Rattus norvegicus Rho GTPase activating protein 28 (Arhgap28)

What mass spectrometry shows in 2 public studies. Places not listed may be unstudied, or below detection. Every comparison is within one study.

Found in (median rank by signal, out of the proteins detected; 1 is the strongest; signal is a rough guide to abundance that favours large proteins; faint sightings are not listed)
• primitive heart tube [rank 3200 of 7100 (1 study)]
• heart primordium [rank 3300 of 7200 (1 study)]

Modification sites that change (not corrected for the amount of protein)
• S13 phosphorylation (A0A0G2JWW2): hyperosmotic stress vs untreated [differentiated rat L6 myotubes]: 3.1-fold higher (n=3)
• S3 phosphorylation (A0A0G2JWW2): DNP vs untreated [differentiated rat L6 myotubes]: 2.6-fold lower (n=4)
• S3 phosphorylation (A0A0G2JWW2): hyperosmotic stress vs untreated [differentiated rat L6 myotubes]: 2.1-fold higher (n=3)
• S6 phosphorylation (A0A0G2JWW2): DNP vs untreated [differentiated rat L6 myotubes]: 2.6-fold lower (n=4)
• S6 phosphorylation (A0A0G2JWW2): hyperosmotic stress vs untreated [differentiated rat L6 myotubes]: 2.1-fold higher (n=3)